Protein abundance in human BT20 breast cancer cells [1-282 of 3957]

BT20 is a human triple-negative breast cancer cell line, grown in serum-containing medium. This proteome comes from a small unenriched portion of digested cell lysate, set aside before phosphopeptide enrichment in a study of FGF receptor signalling. Which stimulation condition the portion came from is not stated.

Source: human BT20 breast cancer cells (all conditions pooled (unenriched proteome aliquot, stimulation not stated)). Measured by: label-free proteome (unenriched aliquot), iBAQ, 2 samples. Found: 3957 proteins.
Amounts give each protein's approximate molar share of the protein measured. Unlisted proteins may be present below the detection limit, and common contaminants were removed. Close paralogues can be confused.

ACTB – Actin, cytoplasmic 1; 1.7%
GAPDH – Glyceraldehyde-3-phosphate dehydrogenase; 1.7%
PPIA – Peptidyl-prolyl cis-trans isomerase A; 1.4%
TUBB4B – Tubulin beta-4B chain; 1.3%
PFN1 – Profilin-1; 1.2%
KRT8 – Keratin, type II cytoskeletal 8; 1.1%
AKR1B10 – Aldo-keto reductase family 1 member B10; 1.1%
TUBA1B – Tubulin alpha-1B chain; 1.1%
TXN – Thioredoxin; 1%
EEF1A1/EEF1A1P5 – Elongation factor 1-alpha 1; 1%
PRDX1 – Peroxiredoxin-1; 0.96%
G6PD – Glucose-6-phosphate 1-dehydrogenase; 0.92%
KRT18 – Keratin, type I cytoskeletal 18; 0.88%
YWHAZ – 14-3-3 protein zeta/delta; 0.88%
AKR1B1 – Aldo-keto reductase family 1 member B1; 0.87%
ENO1 – Alpha-enolase; 0.85%
KRT19 – Keratin, type I cytoskeletal 19; 0.79%
AKR1C1 – Aldo-keto reductase family 1 member C1; 0.72%
PHGDH – D-3-phosphoglycerate dehydrogenase; 0.64%
TKT – Transketolase; 0.64%
PKM – Pyruvate kinase PKM; 0.6%
SLC25A5 – ADP/ATP translocase 2; 0.59%
KRT7 – Keratin, type II cytoskeletal 7; 0.58%
S100A9 – Protein S100-A9; 0.58%
CALM2 – Calmodulin; 0.57%
HSP90AB1 – Heat shock protein HSP 90-beta; 0.54%
ANXA2/ANXA2P2 – Annexin A2; 0.53%
RPL39P5/RPL39 – Putative ribosomal protein eL39-like 5; 0.53%
MIF – Macrophage migration inhibitory factor; 0.47%
PPIB – Peptidyl-prolyl cis-trans isomerase B; 0.46%
HSPA1B/HSPA1A – Heat shock 70 kDa protein 1B; 0.45%
DBI – Acyl-CoA-binding protein; 0.44%
TUBB – Tubulin beta chain; 0.44%
HSPA8 – Heat shock cognate 71 kDa protein; 0.43%
LDHA – L-lactate dehydrogenase A chain; 0.42%
ACTN4 – Alpha-actinin-4; 0.42%
HMGB1/HMGB1P1 – High mobility group protein B1; 0.42%
EIF4A1 – Eukaryotic initiation factor 4A-I; 0.42%
GPI – Glucose-6-phosphate isomerase; 0.42%
AKR1C2 – Aldo-keto reductase family 1 member C2; 0.41%
PRDX6 – Peroxiredoxin-6; 0.4%
YWHAE – 14-3-3 protein epsilon; 0.39%
RAN – GTP-binding nuclear protein Ran; 0.37%
RPS10 – Small ribosomal subunit protein eS10; 0.36%
HSPE1 – 10 kDa heat shock protein, mitochondrial; 0.36%
RPSA – Small ribosomal subunit protein uS2; 0.36%
NPM1 – Nucleophosmin; 0.36%
IDH1 – Isocitrate dehydrogenase [NADP] cytoplasmic; 0.35%
HSPD1 – 60 kDa heat shock protein, mitochondrial; 0.35%
HSPB1 – Heat shock protein beta-1; 0.34%
RPLP2 – Large ribosomal subunit protein P2; 0.33%
MYL6 – Myosin light polypeptide 6; 0.33%
EPHX1 – Epoxide hydrolase 1; 0.32%
RPS25 – Small ribosomal subunit protein eS25; 0.31%
RPS8 – Small ribosomal subunit protein eS8; 0.3%
TAGLN2 – Transgelin-2; 0.3%
AKR1A1 – Aldo-keto reductase family 1 member A1; 0.3%
MDH2 – Malate dehydrogenase, mitochondrial; 0.3%
NME2 – Nucleoside diphosphate kinase B; 0.3%
ANXA5 – Annexin A5; 0.3%
ARF1/ARF3 – ADP-ribosylation factor 1; 0.29%
ATP5F1B – ATP synthase F(1) complex subunit beta, mitochondrial; 0.29%
EEF1G – Elongation factor 1-gamma; 0.28%
PDIA3 – Protein disulfide-isomerase A3; 0.28%
RPS24 – Small ribosomal subunit protein eS24; 0.28%
TPI1 – Triosephosphate isomerase; 0.27%
EEF1A2 – Elongation factor 1-alpha 2; 0.27%
EIF5A/EIF5AL1 – Eukaryotic translation initiation factor 5A-1; 0.27%
S100A10 – Protein S100-A10; 0.26%
RPS9 – Small ribosomal subunit protein uS4; 0.26%
PRDX5 – Peroxiredoxin-5, mitochondrial; 0.26%
CSTB – Cystatin-B; 0.26%
TPT1 – Translationally-controlled tumor protein; 0.26%
HSPA5 – Endoplasmic reticulum chaperone BiP; 0.25%
RPL31 – Large ribosomal subunit protein eL31; 0.25%
EEF2 – Elongation factor 2; 0.25%
SET – Protein SET; 0.24%
RPL22 – Large ribosomal subunit protein eL22; 0.24%
ALDOA – Fructose-bisphosphate aldolase A; 0.24%
TALDO1 – Transaldolase; 0.23%
CTSD – Cathepsin D; 0.23%
ARL6IP5 – PRA1 family protein 3; 0.23%
DHRS2 – Dehydrogenase/reductase SDR family member 2, mitochondrial; 0.23%
RPS18 – Small ribosomal subunit protein uS13; 0.23%
TPM3 – Tropomyosin alpha-3 chain; 0.22%
CLIC1 – Chloride intracellular channel protein 1; 0.22%
AHCY – Adenosylhomocysteinase; 0.22%
RPS16 – Small ribosomal subunit protein uS9; 0.21%
BLVRB – Flavin reductase (NADPH); 0.21%
SNRPE – Small nuclear ribonucleoprotein E; 0.21%
YWHAB – 14-3-3 protein beta/alpha; 0.2%
NACA – Nascent polypeptide-associated complex subunit alpha; 0.2%
MYH9 – Myosin-9; 0.19%
FKBP1A – Peptidyl-prolyl cis-trans isomerase FKBP1A; 0.19%
S100A8 – Protein S100-A8; 0.19%
HSP90AA1 – Heat shock protein HSP 90-alpha; 0.19%
RPS7 – Small ribosomal subunit protein eS7; 0.19%
RPL7 – Large ribosomal subunit protein uL30; 0.18%
IDH2 – Isocitrate dehydrogenase [NADP], mitochondrial; 0.18%
ASS1 – Argininosuccinate synthase; 0.18%
PGK1 – Phosphoglycerate kinase 1; 0.18%
MYL12A/MYL12B – Myosin regulatory light chain 12A; 0.18%
PSME1 – Proteasome activator complex subunit 1; 0.18%
EEF1D – Elongation factor 1-delta; 0.17%
RPL35 – Large ribosomal subunit protein uL29; 0.17%
HSP90B1 – Endoplasmin; 0.17%
RPL9 – Large ribosomal subunit protein uL6; 0.17%
PSMA5 – Proteasome subunit alpha type-5; 0.17%
RPL7A – Large ribosomal subunit protein eL8; 0.17%
SNRPD3 – Small nuclear ribonucleoprotein Sm D3; 0.17%
ANP32B – Acidic leucine-rich nuclear phosphoprotein 32 family member B; 0.17%
CES1 – Liver carboxylesterase 1; 0.17%
RPL21 – Large ribosomal subunit protein eL21; 0.17%
PHB2 – Prohibitin-2; 0.17%
EZR – Ezrin; 0.16%
NQO1 – NAD(P)H dehydrogenase [quinone] 1; 0.16%
ABRACL – Costars family protein ABRACL; 0.16%
PHB1 – Prohibitin 1; 0.16%
PLS3 – Plastin-3; 0.16%
HNRNPA2B1 – Heterogeneous nuclear ribonucleoproteins A2/B1; 0.16%
RPS13 – Small ribosomal subunit protein uS15; 0.16%
CFL1 – Cofilin-1; 0.16%
RACK1 – Small ribosomal subunit protein RACK1; 0.16%
P4HB – Protein disulfide-isomerase; 0.16%
CAPNS1 – Calpain small subunit 1; 0.16%
RPS28 – Small ribosomal subunit protein eS28; 0.15%
HSD17B10 – 3-hydroxyacyl-CoA dehydrogenase type-2; 0.15%
DDX39B – Spliceosome RNA helicase DDX39B; 0.15%
PTBP1 – Polypyrimidine tract-binding protein 1; 0.15%
RPS14 – Small ribosomal subunit protein uS11; 0.15%
PDIA6 – Protein disulfide-isomerase A6; 0.15%
CKMT1A – Creatine kinase U-type, mitochondrial; 0.15%
RPL27A – Large ribosomal subunit protein uL15; 0.15%
ATP5F1A – ATP synthase F(1) complex subunit alpha, mitochondrial; 0.15%
HPRT1 – Hypoxanthine-guanine phosphoribosyltransferase; 0.15%
GDI2 – Rab GDP dissociation inhibitor beta; 0.15%
RPS21 – Small ribosomal subunit protein eS21; 0.15%
VDAC1 – Non-selective voltage-gated ion channel VDAC1; 0.15%
PGRMC1 – Membrane-associated progesterone receptor component 1; 0.15%
PARK7 – Parkinson disease protein 7; 0.14%
RPS3 – Small ribosomal subunit protein uS3; 0.14%
MDH1 – Malate dehydrogenase, cytoplasmic; 0.14%
NUTF2 – Nuclear transport factor 2; 0.14%
RPL23A – Large ribosomal subunit protein uL23; 0.14%
CAPZA1 – F-actin-capping protein subunit alpha-1; 0.14%
CBR1 – Carbonyl reductase [NADPH] 1; 0.14%
RPL24 – Large ribosomal subunit protein eL24; 0.14%
PTGR1 – Prostaglandin reductase 1; 0.14%
RPS19 – Small ribosomal subunit protein eS19; 0.13%
PPA1 – Inorganic pyrophosphatase; 0.13%
PGD – 6-phosphogluconate dehydrogenase, decarboxylating; 0.13%
RPS15A – Small ribosomal subunit protein uS8; 0.13%
TXNRD1 – Thioredoxin reductase 1, cytoplasmic; 0.13%
RPL15 – Large ribosomal subunit protein eL15; 0.13%
PEBP1 – Phosphatidylethanolamine-binding protein 1; 0.12%
SNRPD1 – Small nuclear ribonucleoprotein Sm D1; 0.12%
PSMB1 – Proteasome subunit beta type-1; 0.12%
HNRNPK – Heterogeneous nuclear ribonucleoprotein K; 0.12%
DDT/DDTL – D-dopachrome decarboxylase; 0.12%
CCT4 – T-complex protein 1 subunit delta; 0.12%
NCL – Nucleolin; 0.12%
SSR4 – Translocon-associated protein subunit delta; 0.12%
HSD17B1 – 17-beta-hydroxysteroid dehydrogenase type 1; 0.12%
RPL10A – Large ribosomal subunit protein uL1; 0.12%
SUMF2 – Inactive C-alpha-formylglycine-generating enzyme 2; 0.12%
HSPA9 – Stress-70 protein, mitochondrial; 0.12%
GCSH – Glycine cleavage system H protein, mitochondrial; 0.12%
RPL27 – Large ribosomal subunit protein eL27; 0.12%
CALR – Calreticulin; 0.11%
NAMPT – Nicotinamide phosphoribosyltransferase; 0.11%
KARS1 – Lysine--tRNA ligase; 0.11%
RPS26/RPS26P11 – Small ribosomal subunit protein eS26; 0.11%
COTL1 – Coactosin-like protein; 0.11%
SUB1 – Activated RNA polymerase II transcriptional coactivator p15; 0.11%
RPS20 – Small ribosomal subunit protein uS10; 0.11%
UBA1 – Ubiquitin-like modifier-activating enzyme 1; 0.11%
FLNA – Filamin-A; 0.11%
PAFAH1B2 – Platelet-activating factor acetylhydrolase IB subunit alpha2; 0.11%
ST13/ST13P5/ST13P4 – Hsc70-interacting protein; 0.11%
RPL18A – Large ribosomal subunit protein eL20; 0.11%
ERP29 – Endoplasmic reticulum resident protein 29; 0.11%
PSMB2 – Proteasome subunit beta type-2; 0.11%
PDCD6 – Programmed cell death protein 6; 0.11%
HNRNPAB – Heterogeneous nuclear ribonucleoprotein A/B; 0.11%
HNRNPF – Heterogeneous nuclear ribonucleoprotein F; 0.11%
RPL4 – Large ribosomal subunit protein uL4; 0.11%
H4C1 – Histone H4; 0.11%
SERPINH1 – Serpin H1; 0.11%
RCN1 – Reticulocalbin-1; 0.11%
CCT3 – T-complex protein 1 subunit gamma; 0.11%
RPL6 – Large ribosomal subunit protein eL6; 0.11%
LGALS3 – Galectin-3; 0.11%
RAB1B – Ras-related protein Rab-1B; 0.11%
SULT1A1 – Sulfotransferase 1A1; 0.1%
RAB7A – Ras-related protein Rab-7a; 0.1%
CCT6A – T-complex protein 1 subunit zeta; 0.1%
ANP32A – Acidic leucine-rich nuclear phosphoprotein 32 family member A; 0.1%
TPD52L1 – Tumor protein D53; 0.1%
VCP – Transitional endoplasmic reticulum ATPase; 0.1%
LMNA – Prelamin-A/C; 0.1%
RPL5 – Large ribosomal subunit protein uL18; 0.1%
SEC22B – Vesicle-trafficking protein SEC22b; 0.1%
SRP14 – Signal recognition particle 14 kDa protein; 0.1%
GSS – Glutathione synthetase; 0.1%
XRCC6 – X-ray repair cross-complementing protein 6; 0.1%
PTGES3 – Prostaglandin E synthase 3; 0.1%
PRDX2 – Peroxiredoxin-2; 0.1%
CRABP2 – Cellular retinoic acid-binding protein 2; 0.1%
RPS23 – Small ribosomal subunit protein uS12; 0.099%
RPL26/RPL26L1 – Large ribosomal subunit protein uL24; 0.098%
CYCS – Cytochrome c; 0.098%
RPL10/RPL10L – Large ribosomal subunit protein uL16; 0.098%
RPL14 – Large ribosomal subunit protein eL14; 0.098%
RPS4X/RPS4Y2 – Small ribosomal subunit protein eS4, X isoform; 0.098%
PGAM1 – Phosphoglycerate mutase 1; 0.097%
PSMA7 – Proteasome subunit alpha type-7; 0.097%
PSMA1 – Proteasome subunit alpha type-1; 0.097%
RPL13 – Large ribosomal subunit protein eL13; 0.096%
PRKCSH – Glucosidase 2 subunit beta; 0.095%
SARS1 – Serine--tRNA ligase, cytoplasmic; 0.095%
HNRNPA1/HNRNPA1L2 – Heterogeneous nuclear ribonucleoprotein A1; 0.095%
RPLP0/RPLP0P6 – Large ribosomal subunit protein uL10; 0.094%
PSMA6 – Proteasome subunit alpha type-6; 0.094%
GOT2 – Aspartate aminotransferase, mitochondrial; 0.094%
SRSF3 – Serine/arginine-rich splicing factor 3; 0.093%
FH – Fumarate hydratase, mitochondrial; 0.092%
PRDX3 – Thioredoxin-dependent peroxide reductase, mitochondrial; 0.092%
SLC3A2 – Amino acid transporter heavy chain SLC3A2; 0.092%
PSMA3 – Proteasome subunit alpha type-3; 0.092%
IQGAP1 – Ras GTPase-activating-like protein IQGAP1; 0.092%
RPL36 – Large ribosomal subunit protein eL36; 0.091%
SOD1 – Superoxide dismutase [Cu-Zn]; 0.091%
SSBP1 – Single-stranded DNA-binding protein, mitochondrial; 0.091%
ARPC4 – Actin-related protein 2/3 complex subunit 4; 0.091%
TUFM – Elongation factor Tu, mitochondrial; 0.09%
PCNA – Proliferating cell nuclear antigen; 0.09%
ETFB – Electron transfer flavoprotein subunit beta; 0.09%
PSMA4 – Proteasome subunit alpha type-4; 0.09%
CANX – Calnexin; 0.089%
TMED10 – Transmembrane emp24 domain-containing protein 10; 0.088%
HNRNPA0 – Heterogeneous nuclear ribonucleoprotein A0; 0.088%
ETFA – Electron transfer flavoprotein subunit alpha, mitochondrial; 0.088%
FAU – Ubiquitin-like FUBI-ribosomal protein eS30 fusion protein; 0.088%
PCBP1 – Poly(rC)-binding protein 1; 0.087%
OLA1 – Obg-like ATPase 1; 0.087%
HADH – Hydroxyacyl-coenzyme A dehydrogenase, mitochondrial; 0.087%
RPL35A – Large ribosomal subunit protein eL33; 0.087%
UBE2N – Ubiquitin-conjugating enzyme E2 N; 0.086%
APRT – Adenine phosphoribosyltransferase; 0.085%
HYOU1 – Hypoxia up-regulated protein 1; 0.085%
TPD52L2 – Tumor protein D54; 0.085%
SUMO2 – Small ubiquitin-related modifier 2; 0.085%
RPL19 – Large ribosomal subunit protein eL19; 0.085%
RPL3 – Large ribosomal subunit protein uL3; 0.085%
RPL12 – Large ribosomal subunit protein uL11; 0.084%
CLTC – Clathrin heavy chain 1; 0.084%
RPS12 – Small ribosomal subunit protein eS12; 0.084%
AIFM1 – Apoptosis-inducing factor 1, mitochondrial; 0.084%
LCP1 – Plastin-2; 0.084%
SOD2 – Superoxide dismutase [Mn], mitochondrial; 0.084%
CCT2 – T-complex protein 1 subunit beta; 0.082%
VDAC2 – Non-selective voltage-gated ion channel VDAC2; 0.082%
H2BC13/H2BC14/H2BC15/… – Histone H2B type 1-L; 0.082%
CCT8 – T-complex protein 1 subunit theta; 0.082%
GANAB – Neutral alpha-glucosidase AB; 0.082%
RPL11 – Large ribosomal subunit protein uL5; 0.081%
HADHB – Trifunctional enzyme subunit beta, mitochondrial; 0.081%
DSTN – Destrin; 0.081%
MT-CO2 – Cytochrome c oxidase subunit 2; 0.08%
TXNDC5 – Thioredoxin domain-containing protein 5; 0.08%
PSMB4 – Proteasome subunit beta type-4; 0.08%
RPL13A – Large ribosomal subunit protein uL13; 0.08%
ACADVL – Very long-chain specific acyl-CoA dehydrogenase, mitochondrial; 0.08%
HNRNPD – Heterogeneous nuclear ribonucleoprotein D0; 0.079%
CS – Citrate synthase, mitochondrial; 0.079%
HNRNPU – Heterogeneous nuclear ribonucleoprotein U; 0.078%
RPN1 – Dolichyl-diphosphooligosaccharide--protein glycosyltransferase subunit 1; 0.078%
ALDH3A2 – Aldehyde dehydrogenase family 3 member A2; 0.078%
H2AC14/H2AC12/H2AJ/… – Histone H2A type 1-J; 0.078%
PSME2 – Proteasome activator complex subunit 2; 0.077%
TFG – Protein TFG; 0.077%
GSTK1 – Glutathione S-transferase kappa 1; 0.077%

Aldo-keto reductases rank unusually high for a cultured cell line, among them AKR1B10, AKR1B1, AKR1C1 and AKR1C2, together with G6PD and PHGDH. The simple epithelial keratins KRT8, KRT18, KRT19 and KRT7 are also prominent, as expected for a carcinoma line.